SCO4934 – Lipoprotein in Streptomyces coelicolor

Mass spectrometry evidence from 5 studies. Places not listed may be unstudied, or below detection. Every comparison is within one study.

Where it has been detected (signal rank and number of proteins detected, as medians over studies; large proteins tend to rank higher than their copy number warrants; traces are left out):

- cultured cells	no. 370 of 1900 (4 studies, 170 to 1300)

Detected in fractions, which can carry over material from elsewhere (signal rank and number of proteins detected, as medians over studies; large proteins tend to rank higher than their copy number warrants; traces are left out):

- cultured cells, 70S ribosome fraction	no. 110 of 390 (1 study)

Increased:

- mycelium of Streptomyces coelicolor M1152 from batch fermentations vs mycelium of Streptomyces coelicolor M145 from batch fermentations | M1152 vs M145 at 33 h after inoculation | 1.7-fold (n=3)